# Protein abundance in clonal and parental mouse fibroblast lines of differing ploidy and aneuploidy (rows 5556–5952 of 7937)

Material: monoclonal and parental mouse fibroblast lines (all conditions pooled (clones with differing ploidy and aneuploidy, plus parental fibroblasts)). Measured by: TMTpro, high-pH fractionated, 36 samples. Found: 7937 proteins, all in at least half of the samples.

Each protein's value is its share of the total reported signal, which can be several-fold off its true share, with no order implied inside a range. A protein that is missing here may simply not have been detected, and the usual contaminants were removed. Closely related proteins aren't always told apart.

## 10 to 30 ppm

- Abhd11
- Abhd4
- Accs
- Actr6
- Adat2
- Adra2a
- Adss1
- Akap10
- Akt3
- Aldh1a3
- Alg12
- Alkbh7
- Ambra1
- Angel2
- Ap1g2
- Ap3m2
- Ap4e1
- Ap5m1
- Arhgap42
- Arhgef18
- Arhgef5
- Arl5a
- Armcx1
- Asap2
- Asrgl1
- Atf6
- Atg9a
- B3GNT2
- B3gnt9
- B4galt7
- B9d1
- Bace1
- Bin3
- Bnip3
- Brd8
- C1s1
- Caap1
- Cacul1
- Calcoco1
- Capn7
- Cavin4
- Cbll1
- Cbx6
- Cby1
- Cc2d2a
- Ccdc8
- Cd14
- Cd38
- Cdk12
- Cdr2
- Cdyl
- Cebpb
- Cenpa
- Cep290
- Cep41
- Cetn3
- Cfap410
- Chaf1b
- Chchd5
- Chchd7
- Ciao2a
- Ciz1
- Cldnd1
- Cmtm4
- Col18a1
- Col5a3
- Cops7b
- Creb3l1
- Ctu1
- Cyp1b1
- D3YUX2 submitted name: Multiple PDZ domain crumbs cell polarity complex component
- Daam2
- Dact3
- Dcun1d5
- Dgkz
- Dnajc21
- Dolk
- Dph2
- Dpy19l3
- Dtx2
- Dync2i1
- Dzip3
- Elf2
- Elp6
- Ess2
- Etfrf1
- Ezh2
- Fadd
- Fam168a
- Fam171a1
- Fbxo11
- Fcer1g
- Fcf1
- Fchsd1
- Fhip1b
- Fig4
- Fkrp
- Foxp4
- Fsd1
- Fyn
- Gabarapl2
- Gan
- Get1
- Gga3
- Glipr1
- Glul
- Gng11
- Gpr108
- Gstk1
- H2-T23
- Hemk2
- Hint3
- Hsf1
- Icmt
- Ift52
- Ift56
- Ift70b
- Il1rl1
- Inpp4a
- Iqcb1
- Isca2
- Isg20l2
- Itpripl2
- Jmjd1c
- Kdm5a
- Klf13
- Ksr1
- Lats1
- Limk2
- Lrch1
- Lrif1
- Lrrc1
- Lrrc14
- Lrrc8e
- Lsm1
- Lurap1l
- Map3k3
- Marf1
- Mea1
- Mef2d
- Megf8
- Mettl17
- Mideas
- Miga2
- Mindy1
- Mindy2
- Mink1
- mKIAA0091
- Mkln1
- Mllt1
- Mlst8
- Mndal
- Mrgprf
- Mrm1
- Msmo1
- Mthfr
- Mto1
- Mul1
- Mvb12a
- Myo19
- N4bp2
- Naa12
- Naaa
- Nacc1
- ND5
- Ndfip1
- Nefh
- Nek6
- Nfat5
- Nfatc1
- Nfatc3
- Nin
- Nr2f6
- Nsmce3
- Nsun6
- Nudt8
- Oard1
- Obi1
- Ofd1
- Pan2
- Pdgfd
- Pecr
- Pggt1b
- Pgpep1
- Phrf1
- Phykpl
- Pigx
- Pik3ca
- Pinx1
- Pip4p1
- Pitpnc1
- Plce1
- Plcg2
- Pltp
- Pnkd
- Pomt1
- Pptc7
- Ptcd1
- Ptges
- Ptrhd1
- Pxk
- Q3UCR6 NICE-3
- Q8C9M6 Large ribosomal subunit protein bL33m
- Q9CWU4 UPF0690 protein C1orf52 homolog
- R3hcc1l
- Rab28
- Rab30
- Rab43
- Rassf1
- Rbmx2
- Rc3h1
- Rcbtb1
- Rdh10
- Rfx5
- Rlf
- Rmdn2
- Rnf11
- Rnf123
- Rps6kb1
- Rtn4ip1
- Sec14l1
- Selenot
- Sesn1
- Sesn2
- Sfrp1
- Sfrp2
- Sfswap
- Sipa1l2
- Sirt6
- Slbp
- Slc17a5
- Slc19a1
- Slc1a6
- Slc20a2
- Slc25a40
- Slc25a42
- Slc30a6
- Slc37a2
- Slc38a1
- Slc39a13
- Smc6
- Smim26
- Smn1
- Snrnp27
- Snx13
- Spc24
- Spty2d1
- St3gal1
- Stard3
- Stk11
- Stk16
- Stx11
- Stx17
- Tarbp1
- Tbc1d24
- Tctn2
- Telo2
- Tent4b
- Terf2ip
- Tgfb1
- Tha1
- Tk1
- Tmcc1
- Tmem201
- Tmem63b
- Tnk2
- Tnrc18
- Tnrc6c
- Tomm6
- Trim2
- Trim35
- Trp53rkb
- Trpc4ap
- Tst
- Tstd3
- Ttc17
- Ttc4
- Tuba8
- Txnrd2
- Uba52
- Uckl1
- Usp3
- Usp36
- Uvrag
- Vps37a
- Wdr35
- Wdr47
- Wipf1
- Wwtr1
- Xiap
- Zcchc9
- Zcrb1
- Zeb2
- Zfc3h1
- Zfp592
- Zfp740
- Zfyve16
- Zfyve19
- Zhx3

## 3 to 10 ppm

- Actn3
- Arln
- Atp11b
- Bclaf3
- C1galt1c1
- C2cd2l
- Cdc37l1
- Cdk17
- Cenph
- Chmp1b2
- Cks2
- Cmtm7
- Cop1
- Cox14
- Creg1
- Csnk1g3
- Ctnnbip1
- Dgka
- Dlg4
- Dlgap5
- Dnah10
- Dpep1
- Dstyk
- Dusp12
- Dvl3
- E9Q0J5 submitted name: Kinesin family member 21A
- Eya3
- Fastkd5
- Fbxo28
- FRRS1
- Ftsj1
- Gbp7
- Gemin6
- Gins2
- Gpsm2
- Haus7
- Hira
- Hmmr
- Hspb6
- Iqce
- Iqsec2
- Irak1
- Kcmf1
- Kdm4a
- Klhl11
- Kmt2c
- Kyat1
- Ly75
- Maco1
- Manbal
- Med13
- Med24
- Mettl1
- Mga
- Mgat4b
- Mgat5
- Mlh1
- Mmtag2
- Mrtfa
- Mtmr10
- Ncapd3
- Nfrkb
- Ogfod3
- Osbpl7
- Pcbp3
- Pcmtd2
- Pdk2
- Pdp2
- Pear1
- Pts
- Q5EBG8 Uncharacterized protein C1orf50 homolog
- Rab3il1
- Radil
- Rasal2
- Rhobtb3
- Rnf141
- Rnf170
- Rnft1
- Robo1
- Serpinb1a
- Sike1
- Slco2a1
- Snx29
- Srpx2
- Stambp
- Tada3
- Taf4
- Taf6
- Taf9
- Tanc2
- Tmem168
- Tnmd
- Tpst1
- Trub1
- Urm1
- Zfp346
- Zfp800
- Znf687